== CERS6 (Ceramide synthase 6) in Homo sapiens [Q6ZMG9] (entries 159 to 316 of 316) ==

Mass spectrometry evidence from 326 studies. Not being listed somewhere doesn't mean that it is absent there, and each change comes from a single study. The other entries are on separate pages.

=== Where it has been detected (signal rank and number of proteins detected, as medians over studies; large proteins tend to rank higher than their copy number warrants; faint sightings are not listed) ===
jejunal mucosa: rank 4000 of 6400 (1 study)
SKOV3-IP1 cells: rank 3900 of 6300 (1 study)
myocardium: rank 3800 of 6000 (1 study)
jejunal enterocytes: rank 3900 of 6200 (1 study)
neurons: rank 3800 of 5800 (1 study)
interventricular septum: rank 3700 of 5400 (1 study)
MM1 cells: rank 3700 of 5600 (4 studies, 1500 to 3800)
A549-hACE2 cells: rank 4100 of 6700 (1 study)
BT-549 cells: rank 4300 of 7500 (1 study)
GSC456 glioblastoma stem cells: rank 4200 of 7000 (1 study)
PL-21 cells: rank 3800 of 5700 (1 study)
HAP1 cells: rank 4300 of 7100 (5 studies, 4000 to 4900)
left atrium: rank 3700 of 5300 (1 study)
cardiac organoids: rank 4100 of 6600 (1 study)
MDA-MB-231 cells: rank 4100 of 6700 (6 studies, 2200 to 5500)
UT-7 cells: rank 3900 of 5900 (1 study)
prostate cancer organoids: rank 4300 of 7100 (1 study)
U1 cells (Homo sapiens with Human immunodeficiency virus 1): rank 4100 of 6400 (1 study)
SaOS-2 cells: rank 4300 of 7000 (1 study)
SU.86.86 cells: rank 4600 of 7900 (1 study)
pancreatic cancer cells: rank 4300 of 7000 (2 studies, 3900 to 4700)
ML-2 cells: rank 4000 of 5800 (1 study)
PLB-985 cells: rank 4000 of 5900 (1 study)
double-positive cells: rank 4000 of 5800 (1 study)
EOL-1 cells: rank 4000 of 5900 (1 study)
KG-1a cells: rank 4100 of 6000 (1 study)
WM239A cells: rank 4500 of 7200 (1 study)
KG-1 cells: rank 4100 of 6000 (1 study)
MOLT-4 cells: rank 4200 of 6100 (1 study)
liver metastasis: rank 4500 of 7000 (1 study)
osteoblasts: rank 4500 of 7100 (1 study)
OVCAR-8 cells: rank 4400 of 6600 (1 study)
MAST109 cells: rank 5100 of 8700 (1 study)
lung: rank 5100 of 8800 (1 study)
hippocampal graft (Homo sapiens with Mus musculus): rank 4800 of 7600 (1 study)
giant cell tumor of bone cells: rank 4600 of 7000 (1 study)
H460 cells: rank 4500 of 6500 (1 study)
NALM-6 cells: rank 5000 of 8100 (1 study)
bone marrow mesenchymal stem cells: rank 4600 of 7100 (1 study)
MIA PaCa-2 cells: rank 4600 of 7000 (3 studies, 4200 to 4800)
NCI-H1975 cells: rank 4900 of 7900 (1 study)
Caco-2 cells (Homo sapiens with Severe acute respiratory syndrome coronavirus 2): rank 4800 of 7400 (1 study)
thoracic aorta: rank 4700 of 6800 (1 study)
OPM-2 cells: rank 5100 of 8100 (1 study)
SK-MEL-28 cells: rank 5900 of 11000 (1 study)
COR-L24 cells: rank 5300 of 8500 (1 study)
HT-1080 cells: rank 5200 of 8200 (1 study)
iPSC-derived retinal pigment epithelium: rank 5000 of 7600 (1 study)
medulloblastoma: rank 5300 of 8200 (1 study)
prefrontal cortex: rank 5400 of 8500 (1 study)
medulloblastoma tumor: rank 5300 of 8300 (1 study)
LP-1 cells: rank 5300 of 8100 (1 study)
iPSC-derived astrocytes (Homo sapiens with JC polyomavirus): rank 5100 of 7600 (1 study)
embryonic stem cells: rank 5300 of 8300 (2 studies, 4600 to 6100)
leukemic stem/progenitor cells: rank 5300 of 7800 (1 study)
ARPE-19 cells: rank 5500 of 8300 (1 study)
SK-MEL-147 cells: rank 5400 of 8000 (1 study)
HEK293 Flp-In cells: rank 5600 of 8400 (1 study)
Flp-In T-REx 293 cells: rank 5600 of 8300 (1 study)
trophectoderm-like cells: rank 5900 of 8600 (1 study)
kidney tubular epithelial cells: rank 6200 of 9200 (1 study)
embryoid bodies: rank 6600 of 9500 (1 study)
1321N1 cells: rank 7300 of 11000 (1 study)

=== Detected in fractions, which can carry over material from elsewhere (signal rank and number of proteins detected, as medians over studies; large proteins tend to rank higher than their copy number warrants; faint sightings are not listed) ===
HEK293T cells, SEC61b-positive ER membrane vesicles: rank 190 of 1700 (1 study)
NGP cells, plasma membrane: rank 840 of 5500 (1 study)
SHEP21N cells, membranes: rank 730 of 3200 (1 study)
NB-EBC1 cells, plasma membrane: rank 950 of 5000 (1 study)
NCI-H358 tumoroids, extracellular matrix extract: rank 700 of 2500 (1 study)
P493-6 cells, membranes: rank 770 of 2700 (1 study)
AMO-1 cells, cell surface: rank 840 of 3300 (1 study)
IMR-5 cells, plasma membrane: rank 1100 of 4500 (1 study)
HEK293T cells, microsomes: rank 1300 of 5600 (1 study)
neuroblastoma xenograft, plasma membrane: rank 1100 of 4300 (1 study)
SH-SY5Y cells, plasma membrane: rank 1200 of 4600 (1 study)
NBL-S cells, plasma membrane: rank 1200 of 4800 (1 study)

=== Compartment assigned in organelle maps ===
endoplasmic reticulum: HEK293 cells, iNeurons, A549 cells

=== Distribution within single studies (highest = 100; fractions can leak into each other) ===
LCC2 cells 100, SK-BR-3 cells 68, HCC1954 cells 65, MCF7 cells 61, down to HCC1569 cells 52
HCC1419 cells 100, MCF7 cells 47, MDA-MB-157 cells 45, T47D cells 40, down to BT-20 cells 17
MDA-MB-453 cells 100, SUM185PE cells 53, HCC1599 cells 28, MDA-MB-468 cells 28, down to HCC1937 cells 19
TOM-1 cells cell surface 100, SUP-B15 cells cell surface 87, BV-173 cells cell surface 82
TT cells 100, SU.86.86 cells 41, COR-L24 cells 33, KYSE-270 cells 13
Jurkat cells 100, CAL-33 cells 81, HEK293T cells 45, SK-N-AS cells 28
Jurkat cells 100, LPS141 cells 91, NCI-H2030 cells 86, A431 cells 83, down to K562 cells 22
fractions of HEK293T cells: REEP5-positive ER membrane vesicles 100, microsomes 8, whole 3
fractions of HEK293T cells: SEC61b-positive ER membrane vesicles 100, microsomes 15, whole 6
fractions of MDA-MB-231 cells: motile vesicles 100, blebbisomes 54, large extracellular vesicles 46, small extracellular vesicles 3

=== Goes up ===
EBV infection (4 days) vs uninfected — primary B cells isolated from human peripheral blood and cultured — 1.9x (n=3)
EBV infection (7 days) vs uninfected — primary B cells isolated from human peripheral blood and cultured — 2.2x (n=3)
EBV infection (14 days) vs uninfected — primary B cells isolated from human peripheral blood and cultured — 2.8x (n=3)
EBV infection (28 days) vs uninfected — primary B cells isolated from human peripheral blood and cultured — 2.9x (n=3)
colon tumour vs non-tumour mucosa — extracellular vesicles isolated from the interstitium of human colon tissue — 3.2x (n=10)
Torin plus ATR inhibitor vs Torin alone — cultured human cells (FamB set) — 2x (n=4)
rosiglitazone vs solvent control — adipocytes differentiated in culture from stromal vascular fraction cells of human subcutaneous adipose tissue — 2x (n=7)
neoplastic parenchyma vs histologically healthy acinar parenchyma — microdissected parenchymal regions of pancreas from pancreatic ductal adenocarcinoma patients — 3.8x (n=9)
CB093 (24 h) vs DMSO — human HCT-116 colon cancer cells — 1.6x (n=4)
CerS6-Flag transfection vs empty vector — human HEK293T cells — 85x (n=4)
CerS6-Flag lacking DxRSDxE motif (Δ338-344) transfection vs empty vector — human HEK293T cells — 63x (n=4)
MERS-CoV infection (24 h) vs mock — human Huh7 hepatoma cells — 1.4x (n=3)
Ngn2-induced neurons (18 days) vs hiPSCs — human hiPSC-derived Ngn2-induced neurons vs human hiPSCs — 4.8x (n=2)
day 2 vs day 0 of neuronal differentiation — H9 human embryonic stem cells differentiating into induced neurons by NGN2 induction — 1.4x (n=2)
day 8 vs day 0 of neuronal differentiation — H9 human embryonic stem cells differentiating into induced neurons by NGN2 induction — 1.5x (n=2)
day 10 vs day 0 of neuronal differentiation — H9 human embryonic stem cells differentiating into induced neurons by NGN2 induction — 1.6x (n=2)
day 12 vs day 0 of neuronal differentiation — H9 human embryonic stem cells differentiating into induced neurons by NGN2 induction — 1.7x (n=2)
day 7 of neuronal induction vs undifferentiated iPSCs — human iPSC-derived cells carrying doxycycline-inducible NGN2, cultured feeder-free — 2.7x (n=3)
day 14 of neuronal induction vs undifferentiated iPSCs — human iPSC-derived cells carrying doxycycline-inducible NGN2, cultured feeder-free — 2.5x (n=3)
day 17 of differentiation vs day 0 — human induced pluripotent stem cells differentiated into keratinocytes in culture — 2x (n=5)
day 3 of neuronal differentiation vs undifferentiated iPSCs — human KOLF2.1J iPSCs differentiated into neurons in culture — 2.5x (n=5)
day 7 of neuronal differentiation vs undifferentiated iPSCs — human KOLF2.1J iPSCs differentiated into neurons in culture — 2x (n=5)
day 10 of neuronal differentiation vs undifferentiated iPSCs — human KOLF2.1J iPSCs differentiated into neurons in culture — 2.2x (n=5)
day 14 of neuronal differentiation vs undifferentiated iPSCs — human KOLF2.1J iPSCs differentiated into neurons in culture — 3.4x (n=5); this study has 2 more such comparisons
10 nM R1881 vs ethanol vehicle — human LNCaP cells grown in charcoal-stripped serum medium — 1.6x (n=3)
compound T (48 h) vs DMSO — human LNCaP cells — 1.8x (n=3)
stimulation (anti-CD3/CD28, IL-12, IL-18, 18 h) vs IL-2 only — IL-2 expanded human MAIT cells isolated from blood and cultured — 1.7x (n=4)
vvDD-IL2 vaccinia virus infection vs mock — human PANC-1 pancreatic carcinoma cells — 1.3x (n=4)
sotorasib plus JWJ-01-306 vs sotorasib alone (5 days) — human pancreatic ductal adenocarcinoma cells — 2.6x (n=3)
day 18 vs day 0 of neuronal induction, 3D culture — human ReNcell neural stem cells differentiated into neurons — 1.4x (n=2)
differentiated vs undifferentiated, wild type — human SH-SY5Y neuroblastoma cells — 1.9x (n=3)
retinoic acid in 10% FBS for 6 days vs undifferentiated — human SH-SY5Y neuroblastoma cells — 3x (n=3)
day 60 vs day 40 — intact dorsal forebrain-enriched telencephalic organoids grown from human H9 embryonic stem cells — 1.4x (n=3)
PMA-differentiated M0 macrophages vs undifferentiated THP-1 monocytes — PMA-differentiated human THP-1 macrophages vs human THP-1 cells — 1.7x (n=3)

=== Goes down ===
22Rv1 prostate cancer cells vs benign RWPE-1 cells, both in MEM — human 22Rv1 prostate cancer cells vs human RWPE-1 benign prostate epithelial cells — 2.1x (n=3)
SARS-CoV-2 infection vs mock — primary human brain astrocytes cultured from healthy cortical tissue — 1.6x (n=3)
HIV-1 and SARS-CoV-2 co-infection vs mock — primary human brain astrocytes cultured from healthy cortical tissue — 1.3x (n=3)
gefitinib-resistant HCC827/GR vs parental HCC827 — human HCC827 lung adenocarcinoma cells — 1.7x (n=3)
TGFB1 (10 ng/mL, 48 h) vs untreated — human HCCLM3 hepatocellular carcinoma cells — 2.1x (n=3)
abasic-modified miR-34a vs negative control siRNA — human HEK293T cells — 1.4x (n=5)
iPSC-derived endothelial cells (day 21) vs undifferentiated iPSCs — human iPSC-derived endothelial cells vs human induced pluripotent stem cells — 2.6x (n=3)
basal-out suspension culture vs Matrigel culture, both in differentiation medium for 6 days — human jejunal enteroids derived from adult stem cells — 1.7x (n=4)
apical-out suspension culture vs Matrigel culture, both in differentiation medium for 6 days — human jejunal enteroids derived from adult stem cells — 2.1x (n=4)
LNCaP prostate cancer cells vs benign RWPE-1 cells, both in MEM — human LNCaP prostate cancer cells vs human RWPE-1 benign prostate epithelial cells — 2.3x (n=3)
long-term estrogen-deprived (LTED) vs parental, both serum-starved and unstimulated — human MCF7 breast cancer cells — 2.6x (n=3)
palbociclib (7 days) vs DMSO, in serum-containing medium — human MDA-MB-231 breast cancer cells — 1.5x (n=2)
palbociclib (7 days) vs DMSO, serum-free medium for the last 24 h — human MDA-MB-231 breast cancer cells — 1.4x (n=3)
radioresistant vs parental (radiosensitive) — human MDA-MB-231 triple-negative breast cancer cells — 2.3x (n=3)
PC3 prostate cancer cells vs benign RWPE-1 cells, both in MEM — human PC3 prostate cancer cells vs human RWPE-1 benign prostate epithelial cells — 2.4x (n=3)
MPP8 knockout vs non-targeting control — human SK-N-BE2 neuroblastoma cells expressing Cas9 — quantified only in NTC control (n=3)

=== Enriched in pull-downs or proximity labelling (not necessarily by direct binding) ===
x-alk-IAA probe with UV vs without UV — neutravidin pull-downs of clicked probe-labeled proteins from human epithelial cancer cells — 3.1x (n=4)
wild-type envelope pull-down vs control pull-down — anti-FLAG pull-downs from human HaCaT keratinocytes expressing FLAG-tagged dengue virus envelope protein — 3.9x (n=3)
E273T envelope pull-down vs control pull-down — anti-FLAG pull-downs from human HaCaT keratinocytes expressing FLAG-tagged dengue virus envelope protein — 6.3x (n=3)
wild-type Sec61b pull-down vs control pull-down — Sec61b pull-downs from human HEK293 cells — 9.3x (n=2)
wild-type Sec61b pull-down with ER stress-inducing drug vs control pull-down — Sec61b pull-downs from human HEK293 cells — 9x (n=2)
APEX2-SEC12 vs APEX2 alone, in parental cells — human 293T cells expressing APEX2 alone or APEX2-tagged ER exit site components — 25x (n=4)
APEX2-SEC12 vs APEX2 alone, in TECPR2 mutant cells — human 293T cells expressing APEX2 alone or APEX2-tagged ER exit site components — 18x (n=4)
ZDHHC20(Y181G) vs wild-type ZDHHC20, both labelled with 18-Bz probe — probe-labelled, click-enriched proteins from human HEK293T cells overexpressing ZDHHC20 — quantified only in Y181G mutant (n=4)
ARL6IP1 homodimer (V1-ARL6IP1/V2-ARL6IP1) pull-down vs Venus control — GFP-Trap pull-downs from human HEK293T cells transiently expressing split-Venus constructs — quantified only in ARL6IP1 homodimer (n=3)
ARL6IP1-FAM134B heterodimer (V1-ARL6IP1/V2-FAM134B) pull-down vs Venus control — GFP-Trap pull-downs from human HEK293T cells transiently expressing split-Venus constructs — quantified only in Heterodimer (n=3)
FAM134B BiCAP pull-down vs control vector pull-down — anti-GFP BiCAP pull-downs from human HEK293T cells co-expressing V1 and V2 constructs — quantified only in FAM134B (n=3)
FAM134B BiCAP pull-down vs control vector pull-down, both with Torin 1 — anti-GFP BiCAP pull-downs from human HEK293T cells co-expressing V1 and V2 constructs — quantified only in FAM134B Torin (n=3)
FLAG-USP19 pull-down vs FLAG-MXRA8 pull-down — anti-FLAG pull-downs from human HEK293T cells — 2.5x (n=4)
PRICKLE2 miniTurboID vs miniTurboID alone — streptavidin pull-downs of biotinylated proteins from human HEK293 T-REx cells expressing miniTurboID-V5 — 4.4x (n=5)
mEGFP-SEC22B pull-down vs mEGFP alone pull-down — GFP-Trap pull-downs from lentivirally transduced human HUVECs — quantified only in SEC22B-GFP (n=3)
ZDHHC20(Y181G) vs wild-type ZDHHC20, both labelled with 18-Bz probe — probe-labelled, click-enriched proteins from human PANC-1 cells overexpressing ZDHHC20 — quantified only in Y181G mutant (n=4)

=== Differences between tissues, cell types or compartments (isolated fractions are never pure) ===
density fraction 7 (mitochondria-enriched EVs) vs fraction 4 (endo-lysosomal-enriched EVs) — extracellular vesicles isolated by density gradient from postmortem brain tissue of individuals with Alzheimer's disease — 2x higher (n=8)
membrane/organelle fraction vs cytosol, resting cells — Homo sapiens CD4+ T cells — 13x higher (n=3)
microsomes vs cell lysate — human HEK293T cells expressing cleavable epitope-tagged SEC61b — 2.2x higher (n=3)
MoVes vs small EVs — extracellular vesicles from human MDA-MB-231 breast cancer cells — 38x higher (n=3)
islets vs exocrine tissue, non-pregnant — Homo sapiens — 3x higher (n=6)

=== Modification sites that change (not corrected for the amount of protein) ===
K125 acetylation (Q6ZMG9): MS-275 (3 µM, 24 h) vs untreated — human HAP1 cells — 1.4x higher (n=3)